## Protein composition of 20S particles versus 30S subunits in Escherichia coli K-12 with cytoplasmic RNase E

The rneΔMTS strain expresses an RNase E without its membrane-targeting sequence, so the RNA degradosome acts in the cytoplasm and nucleoid. This mutant accumulates particles near 20S that carry rRNA cleaved by RNase E. Here the protein content of the 20S gradient fraction is compared with that of 30S small subunits from the same strain.

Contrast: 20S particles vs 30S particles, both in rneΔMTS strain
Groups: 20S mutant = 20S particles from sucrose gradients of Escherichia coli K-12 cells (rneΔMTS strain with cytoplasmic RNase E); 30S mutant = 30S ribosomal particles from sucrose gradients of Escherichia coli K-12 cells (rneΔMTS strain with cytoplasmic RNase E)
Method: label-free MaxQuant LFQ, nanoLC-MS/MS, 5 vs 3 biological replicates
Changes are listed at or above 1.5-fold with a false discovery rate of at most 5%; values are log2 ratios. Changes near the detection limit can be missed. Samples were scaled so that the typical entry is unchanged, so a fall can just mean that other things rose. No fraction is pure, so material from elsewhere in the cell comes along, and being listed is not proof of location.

Of 945 proteins compared, 14 were higher and 80 lower in “20S mutant” than in “30S mutant”.

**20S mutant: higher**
Uracil-DNA glycosylase (ung): +3.0, q=0.02; Glutamyl-Q tRNA(Asp) synthetase (gluQ): +2.5, q=0.03; Ribonuclease 3 (rnc): +2.4, q=0.01; DNA-binding transcriptional regulator BolA (bolA): +2.2, q=0.01; 2-oxoglutarate dehydrogenase E1 component (sucA): +1.8, q=0.006; Constitutive lysine decarboxylase (ldcC): +1.7, q=0.05; Dihydrolipoyllysine-residue succinyltransferase component of 2-oxoglutarate dehydrogenase complex (sucB): +1.6, q=0.006; Ribosome-recycling factor (frr): +1.6, q=0.05; Ribosomal protein uL3 glutamine methyltransferase (prmB): +1.4, q=0.006; Quinone oxidoreductase 1 (qorA): +1.4, q=0.02; Thymidylate synthase (thyA): +1.3, q=0.04; Protein FdhE (fdhE): +1.3, q=0.05; Nitrate/nitrite response regulator protein NarL (narL): +1.2, q=0.03; NAD(P)H dehydrogenase (quinone) (wrbA): +1.0, q=0.02.

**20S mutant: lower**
Small ribosomal subunit protein uS2 (rpsB): -4.6, q=0.003; Small ribosomal subunit protein uS3 (rpsC): -4.5, q=0.001; Small ribosomal subunit protein bS21 (rpsU): -3.9, q=0.005; Z-ring associated protein G (zapG): -3.7, q=0.01; Small ribosomal subunit protein uS5 (rpsE): -3.7, q=0.003; Small ribosomal subunit protein uS14 (rpsN): -3.7, q=0.02; ATP-dependent RNA helicase SrmB (srmB): -3.6, q=0.0004; Large ribosomal subunit protein uL3 (rplC): -3.6, q=0.0004.
Ribosomal large subunit pseudouridine synthase B (rluB): -3.5, q=0.0007; Small ribosomal subunit protein uS10 (rpsJ): -3.5, q=0.003; Large ribosomal subunit protein uL1 (rplA): -3.4, q=0.0004; Small ribosomal subunit protein uS13 (rpsM): -3.4, q=0.001; Small ribosomal subunit protein uS19 (rpsS): -3.4, q=0.001; Large ribosomal subunit protein bL20 (rplT): -3.4, q=0.002; RNA-binding protein YhbY (yhbY): -3.3, q=0.006; Small ribosomal subunit protein bS1 (rpsA): -3.3, q=0.0004.
Dihydrolipoyllysine-residue acetyltransferase component of pyruvate dehydrogenase complex (aceF): -3.3, q=0.0004; Ion-translocating oxidoreductase complex subunit B (rsxB): -3.1, q=0.02; Small ribosomal subunit protein uS9 (rpsI): -3.1, q=0.001; Large ribosomal subunit protein uL23 (rplW): -3.1, q=0.0007; Large ribosomal subunit protein uL5 (rplE): -3.1, q=0.0005; 23S rRNA 5-hydroxycytidine C2501 synthase (rlhA): -3.0, q=0.008; Large ribosomal subunit protein bL21 (rplU): -2.9, q=0.0007; Ribosomal RNA dihydrouridine synthase (rdsA): -2.8, q=0.001.
Alpha-ketoglutarate permease (kgtP): -2.8, q=0.003; D-3-phosphoglycerate dehydrogenase (serA): -2.8, q=0.0007; 30S ribosome-binding factor (rbfA): -2.8, q=0.007; Small ribosomal subunit protein bS18 (rpsR): -2.8, q=0.004; Large ribosomal subunit protein uL4 (rplD): -2.8, q=0.001; Small ribosomal subunit protein uS8 (rpsH): -2.7, q=0.006; Alpha-2-macroglobulin (yfhM): -2.7, q=0.03; Large ribosomal subunit protein uL13 (rplM): -2.7, q=0.006.
Translation initiation factor IF-3 (infC): -2.7, q=0.003; Ribonuclease I (rna): -2.7, q=0.006; Small ribosomal subunit protein uS7 (rpsG): -2.7, q=0.004; Large ribosomal subunit protein uL10 (rplJ): -2.7, q=0.02; Small ribosomal subunit protein uS15 (rpsO): -2.6, q=0.006; Small ribosomal subunit protein uS12 (rpsL): -2.5, q=0.03; Large ribosomal subunit protein uL15 (rplO): -2.4, q=0.001; T-protein (tyrA): -2.4, q=0.008.
Cysteine desulfurase CsdA (csdA): -2.3, q=0.02; Large ribosomal subunit protein uL22 (rplV): -2.3, q=0.0007; Small ribosomal subunit protein uS4 (rpsD): -2.3, q=0.004; Small ribosomal subunit protein uS17 (rpsQ): -2.3, q=0.02; Small ribosomal subunit protein uS11 (rpsK): -2.3, q=0.009; Glutamine transport system permease protein GlnP (glnP): -2.2, q=0.01; tRNA pseudouridine synthase A (truA): -2.1, q=0.04; Sec translocon accessory complex subunit YajC (yajC): -2.1, q=0.04.
Large ribosomal subunit protein uL18 (rplR): -2.1, q=0.03; Large ribosomal subunit protein uL24 (rplX): -2.1, q=0.02; NAD(P) transhydrogenase subunit beta (pntB): -2.1, q=0.01; Cytidylate kinase (cmk): -2.0, q=0.03; Large ribosomal subunit protein uL11 (rplK): -2.0, q=0.01; Major outer membrane lipoprotein Lpp (lpp): -1.9, q=0.02; ATP synthase subunit c (atpE): -1.9, q=0.01; Cytochrome c-type biogenesis protein CcmE (ccmE): -1.8, q=0.02.
Tail-specific protease (prc): -1.8, q=0.01; Glutathione/L-cysteine transport system ATP-binding/permease protein CydD (cydD): -1.8, q=0.05; UPF0053 inner membrane protein YoaE (yoaE): -1.7, q=0.03; ABC transporter ATP-binding/permease protein YojI (yojI): -1.6, q=0.03; Phosphocarrier protein HPr (ptsH): -1.6, q=0.05; Putative protein JayE (jayE): -1.6, q=0.02; D-methionine transport system permease protein MetI (metI): -1.5, q=0.04; Ribosomal large subunit pseudouridine synthase C (rluC): -1.5, q=0.02.
Probable protease SohB (sohB): -1.5, q=0.01; Multidrug resistance-like ATP-binding protein MdlB (mdlB): -1.5, q=0.03; Probable lipoprotein YiaD (yiaD): -1.4, q=0.03; ATP synthase epsilon chain (atpC): -1.4, q=0.05; ATP synthase subunit a (atpB): -1.4, q=0.04; Threonylcarbamoyl-AMP synthase (tsaC): -1.3, q=0.05; Pyridoxal phosphate homeostasis protein (yggS): -1.3, q=0.03; Pyruvate dehydrogenase E1 component (aceE): -1.3, q=0.02.
Peptide chain release factor RF1 (prfA): -1.2, q=0.02; Biopolymer transport protein ExbB (exbB): -1.2, q=0.03; ATP synthase subunit beta (atpD): -1.1, q=0.04; Probable pyruvate-flavodoxin oxidoreductase (ydbK): -1.1, q=0.03; Large ribosomal subunit protein bL9 (rplI): -1.1, q=0.05; Dihydrolipoyl dehydrogenase (lpdA): -1.1, q=0.04; ATP synthase subunit delta (atpH): -1.0, q=0.05; Ribosome hibernation promoting factor (hpf): -0.9, q=0.05.

Many small-subunit ribosomal proteins are strongly reduced in the 20S fraction, including uS2, uS3, bS21, uS5 and uS14, consistent with incomplete or damaged subunit intermediates. RNase III, which processes rRNA precursors, and uracil-DNA glycosylase are enriched. Both fractions are crude gradient regions, so co-sedimenting soluble proteins and some large-subunit material also contribute. The study describes three biological replicates per strain, so the five 20S samples include repeat measurements of the same cultures.